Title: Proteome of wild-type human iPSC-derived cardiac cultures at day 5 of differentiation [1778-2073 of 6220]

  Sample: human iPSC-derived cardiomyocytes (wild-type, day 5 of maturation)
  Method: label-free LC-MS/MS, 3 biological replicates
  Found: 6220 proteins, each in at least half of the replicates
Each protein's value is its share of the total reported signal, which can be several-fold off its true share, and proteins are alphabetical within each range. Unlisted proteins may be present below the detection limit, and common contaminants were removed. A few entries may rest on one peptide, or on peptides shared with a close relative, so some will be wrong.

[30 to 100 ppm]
{"Gene": "A0A1W2PNV4", "Protein": "Actin-related protein 2/3 complex subunit 1A"}
{"Gene": "A0A2R8YDQ0", "Protein": "Vacuolar protein sorting-associated protein 33B"}
{"Gene": "AASDHPPT", "Protein": "L-aminoadipate-semialdehyde dehydrogenase-phosphopantetheinyl transferase"}
{"Gene": "ABHD14B", "Protein": "Protein ABHD14B"}
{"Gene": "ACSS3", "Protein": "Propionate--CoA ligase"}
{"Gene": "ADAM10", "Protein": "Disintegrin and metalloproteinase domain-containing protein 10"}
{"Gene": "AIMP1", "Protein": "Aminoacyl tRNA synthase complex-interacting multifunctional protein 1"}
{"Gene": "ANGEL2", "Protein": "Protein angel homolog 2"}
{"Gene": "AP4B1", "Protein": "AP-4 complex subunit beta-1"}
{"Gene": "APIP", "Protein": "Methylthioribulose-1-phosphate dehydratase"}
{"Gene": "ARFIP1", "Protein": "Arfaptin-1"}
{"Gene": "ARHGEF16", "Protein": "Rho guanine nucleotide exchange factor 16"}
{"Gene": "ARHGEF7", "Protein": "Rho guanine nucleotide exchange factor 7"}
{"Gene": "ARID1A", "Protein": "AT-rich interactive domain-containing protein 1A"}
{"Gene": "ARID1B", "Protein": "AT-rich interactive domain-containing protein 1B"}
{"Gene": "ARID3A", "Protein": "AT-rich interactive domain-containing protein 3A"}
{"Gene": "ARL6IP5", "Protein": "PRA1 family protein 3"}
{"Gene": "ARMC1", "Protein": "Armadillo repeat-containing protein 1"}
{"Gene": "ATAD3A", "Protein": "ATPase family AAA domain-containing protein 3A"}
{"Gene": "ATP5PB", "Protein": "ATP synthase peripheral stalk subunit b, mitochondrial"}
{"Gene": "ATP6V1E1", "Protein": "V-type proton ATPase subunit E 1"}
{"Gene": "ATRX", "Protein": "Transcriptional regulator ATRX"}
{"Gene": "ATXN10", "Protein": "Ataxin-10"}
{"Gene": "BAIAP2L1", "Protein": "BAR/IMD domain-containing adapter protein 2-like 1"}
{"Gene": "BCAS2", "Protein": "Pre-mRNA-splicing factor SPF27"}
{"Gene": "BCL7C", "Protein": "B-cell CLL/lymphoma 7 protein family member C"}
{"Gene": "BIN3", "Protein": "Bridging integrator 3"}
{"Gene": "C12orf57", "Protein": "Protein C10"}
{"Gene": "CAAP1", "Protein": "Caspase activity and apoptosis inhibitor 1"}
{"Gene": "CACUL1", "Protein": "CDK2-associated and cullin domain-containing protein 1"}
{"Gene": "CASP6", "Protein": "Caspase-6"}
{"Gene": "CBL", "Protein": "E3 ubiquitin-protein ligase CBL"}
{"Gene": "CCDC50", "Protein": "Coiled-coil domain-containing protein 50"}
{"Gene": "CD2BP2", "Protein": "CD2 antigen cytoplasmic tail-binding protein 2"}
{"Gene": "CD63", "Protein": "Tetraspanin"}
{"Gene": "CDC123", "Protein": "Translation initiation factor eIF2 assembly protein"}
{"Gene": "CELF2", "Protein": "CUGBP Elav-like family member 2"}
{"Gene": "CENPH", "Protein": "Centromere protein H"}
{"Gene": "CGGBP1", "Protein": "CGG triplet repeat-binding protein 1"}
{"Gene": "CGNL1", "Protein": "Cingulin-like protein 1"}
{"Gene": "CHD8", "Protein": "Chromodomain-helicase-DNA-binding protein 8"}
{"Gene": "CHERP", "Protein": "Calcium homeostasis endoplasmic reticulum protein"}
{"Gene": "CKAP2", "Protein": "Cytoskeleton-associated protein 2"}
{"Gene": "CLASP2", "Protein": "CLIP-associating protein 2"}
{"Gene": "CNN1", "Protein": "Calponin-1"}
{"Gene": "CNOT2", "Protein": "CCR4-NOT transcription complex subunit 2"}
{"Gene": "CNTFR", "Protein": "Ciliary neurotrophic factor receptor subunit alpha"}
{"Gene": "COG7", "Protein": "Conserved oligomeric Golgi complex subunit 7"}
{"Gene": "COLGALT1", "Protein": "Procollagen galactosyltransferase 1"}
{"Gene": "CREG1", "Protein": "Protein CREG1"}
{"Gene": "CSK", "Protein": "Tyrosine-protein kinase CSK"}
{"Gene": "CUL2", "Protein": "Cullin-2"}
{"Gene": "CUL3", "Protein": "Cullin-3"}
{"Gene": "CYP26A1", "Protein": "Cytochrome P450 26A1"}
{"Gene": "CYP51A1", "Protein": "Lanosterol 14-alpha demethylase"}
{"Gene": "DCTN2", "Protein": "Dynactin subunit 2"}
{"Gene": "DDX27", "Protein": "Probable ATP-dependent RNA helicase DDX27"}
{"Gene": "DDX52", "Protein": "Probable ATP-dependent RNA helicase DDX52"}
{"Gene": "DECR1", "Protein": "2,4-dienoyl-CoA reductase [(3E)-enoyl-CoA-producing], mitochondrial"}
{"Gene": "DHX16", "Protein": "Pre-mRNA-splicing factor ATP-dependent RNA helicase DHX16"}
{"Gene": "DNAJB4", "Protein": "DnaJ homolog subfamily B member 4"}
{"Gene": "DNAJC7", "Protein": "DnaJ homolog subfamily C member 7"}
{"Gene": "DNPEP", "Protein": "Aspartyl aminopeptidase"}
{"Gene": "DNTT", "Protein": "DNA nucleotidylexotransferase"}
{"Gene": "DUSP12", "Protein": "Dual specificity protein phosphatase 12"}
{"Gene": "DYNC1LI2", "Protein": "Cytoplasmic dynein 1 light intermediate chain 2"}
{"Gene": "DYSF", "Protein": "Dysferlin"}
{"Gene": "ECPAS", "Protein": "Proteasome adapter and scaffold protein ECM29"}
{"Gene": "EDC3", "Protein": "Enhancer of mRNA-decapping protein 3"}
{"Gene": "EDC4", "Protein": "Enhancer of mRNA-decapping protein 4"}
{"Gene": "EEA1", "Protein": "Early endosome antigen 1"}
{"Gene": "EFL1", "Protein": "Elongation factor-like GTPase 1"}
{"Gene": "EHD4", "Protein": "EH domain-containing protein 4"}
{"Gene": "EHMT2", "Protein": "Histone-lysine N-methyltransferase EHMT2"}
{"Gene": "EIF2AK2", "Protein": "Interferon-induced, double-stranded RNA-activated protein kinase"}
{"Gene": "EIPR1", "Protein": "EARP and GARP complex-interacting protein 1"}
{"Gene": "ELAVL1", "Protein": "ELAV-like protein 1"}
{"Gene": "EMC2", "Protein": "ER membrane protein complex subunit 2"}
{"Gene": "EMC8", "Protein": "ER membrane protein complex subunit 8"}
{"Gene": "ENPP4", "Protein": "Bis(5'-adenosyl)-triphosphatase ENPP4"}
{"Gene": "EPCAM", "Protein": "Epithelial cell adhesion molecule"}
{"Gene": "ERC1", "Protein": "ELKS/Rab6-interacting/CAST family member 1"}
{"Gene": "ERMP1", "Protein": "Endoplasmic reticulum metallopeptidase 1"}
{"Gene": "EXOSC9", "Protein": "Exosome complex component RRP45"}
{"Gene": "FAF2", "Protein": "FAS-associated factor 2"}
{"Gene": "FAHD2B", "Protein": "Oxaloacetate tautomerase FAHD2B, mitochondrial"}
{"Gene": "FANCI", "Protein": "Fanconi anemia group I protein"}
{"Gene": "FBN2", "Protein": "Fibrillin-2"}
{"Gene": "FBXL18", "Protein": "F-box/LRR-repeat protein 18"}
{"Gene": "FBXO6", "Protein": "F-box only protein 6"}
{"Gene": "FCF1", "Protein": "rRNA-processing protein FCF1 homolog"}
{"Gene": "FHL1", "Protein": "Four and a half LIM domains protein 1"}
{"Gene": "FMR1", "Protein": "Fragile X messenger ribonucleoprotein 1"}
{"Gene": "FSD1", "Protein": "Fibronectin type III and SPRY domain-containing protein 1"}
{"Gene": "G6PC3", "Protein": "Glucose-6-phosphatase 3"}
{"Gene": "GALNT7", "Protein": "N-acetylgalactosaminyltransferase 7"}
{"Gene": "GBA1", "Protein": "Lysosomal acid glucosylceramidase"}
{"Gene": "GCHFR", "Protein": "GTP cyclohydrolase 1 feedback regulatory protein"}
{"Gene": "GLMN", "Protein": "Glomulin"}
{"Gene": "GNAQ", "Protein": "Guanine nucleotide-binding protein G(q) subunit alpha"}
{"Gene": "GNB4", "Protein": "Guanine nucleotide-binding protein subunit beta-4"}
{"Gene": "GNG5", "Protein": "Guanine nucleotide-binding protein G(I)/G(S)/G(O) subunit gamma-5"}
{"Gene": "GNPNAT1", "Protein": "Glucosamine 6-phosphate N-acetyltransferase"}
{"Gene": "GOLGA2", "Protein": "Golgin subfamily A member 2"}
{"Gene": "GREB1", "Protein": "Protein GREB1"}
{"Gene": "GSK3A", "Protein": "Glycogen synthase kinase-3 alpha"}
{"Gene": "GSK3B", "Protein": "Glycogen synthase kinase-3 beta"}
{"Gene": "GTF2F1", "Protein": "General transcription factor IIF subunit 1"}
{"Gene": "GYG2", "Protein": "Glycogenin-2"}
{"Gene": "GYS1", "Protein": "Glycogen [starch] synthase, muscle"}
{"Gene": "HDHD5", "Protein": "Haloacid dehalogenase-like hydrolase domain-containing 5"}
{"Gene": "HEBP2", "Protein": "Heme-binding protein 2"}
{"Gene": "HIBCH", "Protein": "3-hydroxyisobutyryl-CoA hydrolase, mitochondrial"}
{"Gene": "HIRIP3", "Protein": "HIRA-interacting protein 3"}
{"Gene": "HLA-A", "Protein": "HLA class I histocompatibility antigen, A alpha chain"}
{"Gene": "HMCES", "Protein": "Abasic site processing protein HMCES"}
{"Gene": "IAH1", "Protein": "Isoamyl acetate-hydrolyzing esterase 1 homolog"}
{"Gene": "IFT25", "Protein": "Intraflagellar transport protein 25 homolog"}
{"Gene": "IK", "Protein": "Protein Red"}
{"Gene": "IKBKG", "Protein": "NF-kappa-B essential modulator"}
{"Gene": "IRGQ", "Protein": "Immunity-related GTPase family Q protein"}
{"Gene": "IST1", "Protein": "IST1 homolog"}
{"Gene": "JMJD6", "Protein": "Bifunctional arginine demethylase and lysyl-hydroxylase JMJD6"}
{"Gene": "KLC4", "Protein": "Kinesin light chain 4"}
{"Gene": "KLHDC4", "Protein": "Kelch domain-containing protein 4"}
{"Gene": "KYAT3", "Protein": "Kynurenine--oxoglutarate transaminase 3"}
{"Gene": "L1TD1", "Protein": "LINE-1 type transposase domain-containing protein 1"}
{"Gene": "LAMA1", "Protein": "Laminin subunit alpha-1"}
{"Gene": "LANCL1", "Protein": "Glutathione S-transferase LANCL1"}
{"Gene": "LARP4", "Protein": "La-related protein 4"}
{"Gene": "LGALS1", "Protein": "Galectin-1"}
{"Gene": "LIMS1", "Protein": "LIM and senescent cell antigen-like-containing domain protein 1"}
{"Gene": "LMO4", "Protein": "LIM domain transcription factor LMO4"}
{"Gene": "MAVS", "Protein": "Mitochondrial antiviral-signaling protein"}
{"Gene": "MCCC1", "Protein": "Methylcrotonoyl-CoA carboxylase subunit alpha, mitochondrial"}
{"Gene": "ME1", "Protein": "NADP-dependent malic enzyme"}
{"Gene": "MED19", "Protein": "Mediator of RNA polymerase II transcription subunit 19"}
{"Gene": "MESD", "Protein": "LRP chaperone MESD"}
{"Gene": "METTL4", "Protein": "N(6)-adenine-specific methyltransferase METTL4"}
{"Gene": "MFGE8", "Protein": "Lactadherin"}
{"Gene": "MGMT", "Protein": "6-O-methylguanine-DNA methyltransferase"}
{"Gene": "MIS18A", "Protein": "Protein Mis18-alpha"}
{"Gene": "MMS19", "Protein": "MMS19 nucleotide excision repair protein homolog"}
{"Gene": "MRM3", "Protein": "rRNA methyltransferase 3, mitochondrial"}
{"Gene": "MRPL28", "Protein": "Large ribosomal subunit protein bL28m"}
{"Gene": "MRPL30", "Protein": "Large ribosomal subunit protein uL30m"}
{"Gene": "MRPL38", "Protein": "Large ribosomal subunit protein mL38"}
{"Gene": "MRPL39", "Protein": "39S ribosomal protein L39, mitochondrial"}
{"Gene": "MRPL50", "Protein": "Large ribosomal subunit protein mL50"}
{"Gene": "MRPS31", "Protein": "Small ribosomal subunit protein mS31"}
{"Gene": "MRPS9", "Protein": "Small ribosomal subunit protein uS9m"}
{"Gene": "MTOR", "Protein": "Serine/threonine-protein kinase mTOR"}
{"Gene": "MVD", "Protein": "Diphosphomevalonate decarboxylase"}
{"Gene": "MYDGF", "Protein": "Myeloid-derived growth factor"}
{"Gene": "MYLK3", "Protein": "Myosin light chain kinase 3"}
{"Gene": "NAA25", "Protein": "N-alpha-acetyltransferase 25, NatB auxiliary subunit"}
{"Gene": "NDC1", "Protein": "Nucleoporin NDC1"}
{"Gene": "NDUFS3", "Protein": "NADH dehydrogenase [ubiquinone] iron-sulfur protein 3, mitochondrial"}
{"Gene": "NDUFS6", "Protein": "NADH dehydrogenase [ubiquinone] iron-sulfur protein 6, mitochondrial"}
{"Gene": "NELFB", "Protein": "Negative elongation factor B"}
{"Gene": "NELFE", "Protein": "Negative elongation factor E"}
{"Gene": "NEU1", "Protein": "Sialidase-1"}
{"Gene": "NHLRC2", "Protein": "NHL repeat-containing protein 2"}
{"Gene": "NIBAN2", "Protein": "Protein Niban 2"}
{"Gene": "NLE1", "Protein": "Notchless protein homolog 1"}
{"Gene": "NQO2", "Protein": "Ribosyldihydronicotinamide dehydrogenase [quinone]"}
{"Gene": "NUBP2", "Protein": "Cytosolic Fe-S cluster assembly factor NUBP2"}
{"Gene": "NUDCD3", "Protein": "NudC domain-containing protein 3"}
{"Gene": "NUDT15", "Protein": "Nucleotide triphosphate diphosphatase NUDT15"}
{"Gene": "NUDT21", "Protein": "Cleavage and polyadenylation specificity factor subunit 5"}
{"Gene": "NUP85", "Protein": "Nuclear pore complex protein Nup85"}
{"Gene": "OARD1", "Protein": "ADP-ribose glycohydrolase OARD1"}
{"Gene": "OSBP", "Protein": "Oxysterol-binding protein 1"}
{"Gene": "OXCT1", "Protein": "Succinyl-CoA:3-ketoacid coenzyme A transferase 1, mitochondrial"}
{"Gene": "PAK4", "Protein": "Serine/threonine-protein kinase PAK 4"}
{"Gene": "PALLD", "Protein": "Palladin"}
{"Gene": "PAXBP1", "Protein": "PAX3- and PAX7-binding protein 1"}
{"Gene": "PCMT1", "Protein": "Protein-L-isoaspartate(D-aspartate) O-methyltransferase"}
{"Gene": "PDCD10", "Protein": "Programmed cell death protein 10"}
{"Gene": "PDCL3", "Protein": "Phosducin-like protein 3"}
{"Gene": "PDE12", "Protein": "2',5'-phosphodiesterase 12"}
{"Gene": "PDLIM1", "Protein": "PDZ and LIM domain protein 1"}
{"Gene": "PDS5A", "Protein": "Sister chromatid cohesion protein PDS5 homolog A"}
{"Gene": "PEG10", "Protein": "Retrotransposon-derived protein PEG10"}
{"Gene": "PGRMC1", "Protein": "Membrane-associated progesterone receptor component 1"}
{"Gene": "PGRMC2", "Protein": "Membrane-associated progesterone receptor component 2"}
{"Gene": "PHPT1", "Protein": "14 kDa phosphohistidine phosphatase"}
{"Gene": "PICALM", "Protein": "Phosphatidylinositol-binding clathrin assembly protein"}
{"Gene": "PITPNA", "Protein": "Phosphatidylinositol transfer protein alpha isoform"}
{"Gene": "PLS3", "Protein": "Plastin-3"}
{"Gene": "PMEL", "Protein": "Melanocyte protein PMEL"}
{"Gene": "PNO1", "Protein": "RNA-binding protein PNO1"}
{"Gene": "POGLUT3", "Protein": "Protein O-glucosyltransferase 3"}
{"Gene": "POLA1", "Protein": "DNA polymerase"}
{"Gene": "POLD3", "Protein": "DNA polymerase delta subunit 3"}
{"Gene": "POLR1C", "Protein": "DNA-directed RNA polymerases I and III subunit RPAC1"}
{"Gene": "POMK", "Protein": "Protein O-mannose kinase"}
{"Gene": "POTEE", "Protein": "POTE ankyrin domain family member E"}
{"Gene": "PPP6C", "Protein": "Serine/threonine-protein phosphatase 6 catalytic subunit"}
{"Gene": "PPWD1", "Protein": "Peptidylprolyl isomerase domain and WD repeat-containing protein 1"}
{"Gene": "PRPF38A", "Protein": "Pre-mRNA-splicing factor 38A"}
{"Gene": "PRRC1", "Protein": "Protein PRRC1"}
{"Gene": "PRTG", "Protein": "Protogenin"}
{"Gene": "PRXL2B", "Protein": "Prostamide/prostaglandin F synthase"}
{"Gene": "PSMD10", "Protein": "26S proteasome non-ATPase regulatory subunit 10"}
{"Gene": "PTCD3", "Protein": "Small ribosomal subunit protein mS39"}
{"Gene": "PTGES3", "Protein": "Prostaglandin E synthase 3"}
{"Gene": "PTGR1", "Protein": "Prostaglandin reductase 1"}
{"Gene": "PTK2", "Protein": "Focal adhesion kinase 1"}
{"Gene": "PUM2", "Protein": "Pumilio homolog 2"}
{"Gene": "RAB3GAP1", "Protein": "Rab3 GTPase-activating protein catalytic subunit"}
{"Gene": "RAB3GAP2", "Protein": "Rab3 GTPase-activating protein non-catalytic subunit"}
{"Gene": "RAP1GDS1", "Protein": "Rap1 GTPase-GDP dissociation stimulator 1"}
{"Gene": "RBM22", "Protein": "Pre-mRNA-splicing factor RBM22"}
{"Gene": "RBX1", "Protein": "E3 ubiquitin-protein ligase RBX1"}
{"Gene": "RDH11", "Protein": "Retinol dehydrogenase 11"}
{"Gene": "RHOT2", "Protein": "Mitochondrial Rho GTPase 2"}
{"Gene": "RIDA", "Protein": "2-iminobutanoate/2-iminopropanoate deaminase"}
{"Gene": "RIF1", "Protein": "Telomere-associated protein RIF1"}
{"Gene": "RNASEH2B", "Protein": "Ribonuclease H2 subunit B"}
{"Gene": "ROBO1", "Protein": "Roundabout homolog 1"}
{"Gene": "RP2", "Protein": "Protein XRP2"}
{"Gene": "RPL13A", "Protein": "Large ribosomal subunit protein uL13"}
{"Gene": "RPL21", "Protein": "60S ribosomal protein L21"}
{"Gene": "RPL35", "Protein": "Large ribosomal subunit protein uL29"}
{"Gene": "RPL7L1", "Protein": "Ribosomal protein uL30-like"}
{"Gene": "RPP38", "Protein": "Ribonuclease P protein subunit p38"}
{"Gene": "RPRD1A", "Protein": "Regulation of nuclear pre-mRNA domain-containing protein 1A"}
{"Gene": "RPS6", "Protein": "Small ribosomal subunit protein eS6"}
{"Gene": "RRP1B", "Protein": "Ribosomal RNA processing protein 1 homolog B"}
{"Gene": "RRP9", "Protein": "U3 small nucleolar RNA-interacting protein 2"}
{"Gene": "RSL24D1", "Protein": "Probable ribosome biogenesis protein RLP24"}
{"Gene": "RTN4", "Protein": "Reticulon-4"}
{"Gene": "S100A16", "Protein": "Protein S100-A16"}
{"Gene": "SAMD4B", "Protein": "Protein Smaug homolog 2"}
{"Gene": "SAP30BP", "Protein": "SAP30-binding protein"}
{"Gene": "SARS2", "Protein": "Seryl-tRNA synthetase"}
{"Gene": "SEH1L", "Protein": "Nucleoporin SEH1"}
{"Gene": "SELENOH", "Protein": "Selenoprotein H"}
{"Gene": "SF3B6", "Protein": "Splicing factor 3B subunit 6"}
{"Gene": "SGTA", "Protein": "Small glutamine-rich tetratricopeptide repeat-containing protein alpha"}
{"Gene": "SHMT1", "Protein": "Serine hydroxymethyltransferase, cytosolic"}
{"Gene": "SIN3A", "Protein": "Paired amphipathic helix protein Sin3a"}
{"Gene": "SKIC2", "Protein": "Superkiller complex protein 2"}
{"Gene": "SKIC3", "Protein": "Superkiller complex protein 3"}
{"Gene": "SLC25A12", "Protein": "Electrogenic aspartate/glutamate antiporter SLC25A12, mitochondrial"}
{"Gene": "SLK", "Protein": "STE20-like serine/threonine-protein kinase"}
{"Gene": "SMARCA4", "Protein": "Transcription activator BRG1"}
{"Gene": "SMCHD1", "Protein": "Structural maintenance of chromosomes flexible hinge domain-containing protein 1"}
{"Gene": "SOD2", "Protein": "Superoxide dismutase [Mn], mitochondrial"}
{"Gene": "SPIN1", "Protein": "Spindlin-1"}
{"Gene": "SPTLC2", "Protein": "Serine palmitoyltransferase 2"}
{"Gene": "SRBD1", "Protein": "S1 RNA-binding domain-containing protein 1"}
{"Gene": "STK24", "Protein": "Serine/threonine-protein kinase 24"}
{"Gene": "STRN4", "Protein": "Striatin-4"}
{"Gene": "STX17", "Protein": "Syntaxin-17"}
{"Gene": "SUDS3", "Protein": "Sin3 histone deacetylase corepressor complex component SDS3"}
{"Gene": "SUPT4H1", "Protein": "Transcription elongation factor SPT4"}
{"Gene": "SUPT5H", "Protein": "Transcription elongation factor SPT5"}
{"Gene": "SWAP70", "Protein": "Switch-associated protein 70"}
{"Gene": "TACO1", "Protein": "Translational activator of cytochrome c oxidase 1"}
{"Gene": "TAMM41", "Protein": "Phosphatidate cytidylyltransferase, mitochondrial"}
{"Gene": "TBL1XR1", "Protein": "F-box-like/WD repeat-containing protein TBL1XR1"}
{"Gene": "TCOF1", "Protein": "Treacle protein"}
{"Gene": "TENT4B", "Protein": "Terminal nucleotidyltransferase 4B"}
{"Gene": "TFRC", "Protein": "Transferrin receptor protein 1"}
{"Gene": "THOC6", "Protein": "THO complex subunit 6"}
{"Gene": "TIMM44", "Protein": "Mitochondrial import inner membrane translocase subunit TIM44"}
{"Gene": "TIMM50", "Protein": "Mitochondrial import inner membrane translocase subunit TIM50"}
{"Gene": "TIPIN", "Protein": "TIMELESS-interacting protein"}
{"Gene": "TLE5", "Protein": "TLE family member 5"}
{"Gene": "TM9SF2", "Protein": "Transmembrane 9 superfamily member 2"}
{"Gene": "TMCO3", "Protein": "Transmembrane and coiled-coil domain-containing protein 3"}
{"Gene": "TMED2", "Protein": "Transmembrane emp24 domain-containing protein 2"}
{"Gene": "TOE1", "Protein": "Target of EGR1 protein 1"}
{"Gene": "TOMM20", "Protein": "Mitochondrial import receptor subunit TOM20 homolog"}
{"Gene": "TOMM34", "Protein": "Mitochondrial import receptor subunit TOM34"}
{"Gene": "TPP1", "Protein": "Tripeptidyl-peptidase 1"}
{"Gene": "TRMT10C", "Protein": "tRNA methyltransferase 10 homolog C"}
{"Gene": "TSNAX", "Protein": "Translin-associated protein X"}
{"Gene": "TUBA4A", "Protein": "Tubulin alpha-4A chain"}
{"Gene": "UBE2Z", "Protein": "Ubiquitin-conjugating enzyme E2 Z"}
{"Gene": "UBE4B", "Protein": "Ubiquitin conjugation factor E4 B"}
{"Gene": "UHRF1", "Protein": "E3 ubiquitin-protein ligase UHRF1"}
{"Gene": "UNC119B", "Protein": "Protein unc-119 homolog B"}
{"Gene": "UPF2", "Protein": "Regulator of nonsense transcripts 2"}
{"Gene": "USP48", "Protein": "Ubiquitin carboxyl-terminal hydrolase 48"}
{"Gene": "UTP23", "Protein": "rRNA-processing protein UTP23 homolog"}
{"Gene": "VPS35", "Protein": "Vacuolar protein sorting-associated protein 35"}
{"Gene": "VTA1", "Protein": "Chromosome 6 open reading frame 55, isoform CRA_b"}
{"Gene": "WDR4", "Protein": "tRNA (guanine-N(7)-)-methyltransferase non-catalytic subunit WDR4"}
{"Gene": "XRCC4", "Protein": "DNA repair protein XRCC4"}
{"Gene": "ZC3HC1", "Protein": "Zinc finger C3HC-type protein 1"}
{"Gene": "ZFR", "Protein": "Zinc finger RNA-binding protein"}
{"Gene": "ZNF146", "Protein": "Zinc finger protein OZF"}
{"Gene": "ZNF622", "Protein": "Cytoplasmic 60S subunit biogenesis factor ZNF622"}